## Arabidopsis thaliana At3g61520 – Pentatricopeptide repeat-containing protein At3g61520, mitochondrial

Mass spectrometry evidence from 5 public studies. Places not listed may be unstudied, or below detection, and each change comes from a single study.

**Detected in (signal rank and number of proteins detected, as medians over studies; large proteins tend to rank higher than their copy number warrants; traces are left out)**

whole plant [rank 5700 of 8500 (2 studies, 4400 to 6900)]

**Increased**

ciaf1-1 mutant vs wild type Col-0 — leaves of mature rosette of Arabidopsis thaliana — 1.6× (n=2)
imbibed (48 h) vs after-ripened seeds, monosomal fraction — seeds of Arabidopsis thaliana accession Col-0 — 3.9× (n=3)

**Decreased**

Cvi-0 vs Col-0, imbibed seeds, monosomal fraction — seeds of Arabidopsis thaliana accession Cvi-0 vs seeds of Arabidopsis thaliana accession Col-0 — 4.5× (n=3)
nitrogen starvation vs control with nitrogen, in atg5 knockout — Arabidopsis thaliana plants — 5.8× (n=4)
nitrogen starvation vs control with nitrogen, in atg7 knockout — Arabidopsis thaliana plants — 3.7× (n=4)
nitrogen starvation vs control with nitrogen, in atg8 nine-gene mutant — Arabidopsis thaliana plants — 2.1× (n=4)

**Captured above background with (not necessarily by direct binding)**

mtIF3-HA pull-down vs wild-type control pull-down — anti-HA pull-downs from mitochondria purified from Arabidopsis thaliana — quantified only in mtIF3-HA (n=2)